# polr2b (DNA-directed RNA polymerase subunit beta), Danio rerio

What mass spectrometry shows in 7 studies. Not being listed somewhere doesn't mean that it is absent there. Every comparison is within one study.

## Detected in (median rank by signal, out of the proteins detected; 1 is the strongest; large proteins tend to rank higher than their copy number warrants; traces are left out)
PAC2 cells; rank 840 of 6400 (1 study)
sperm; rank 1000 of 4700 (1 study)
gastrointestinal tract; rank 910 of 1700 (1 study)
larva; rank 920 of 1300 (1 study)
atrium; rank 2100 of 5300 (1 study)
larval trunk; rank 2200 of 5700 (1 study)
ventricle; rank 2200 of 5000 (1 study)
liver; rank 2600 of 5200 (1 study)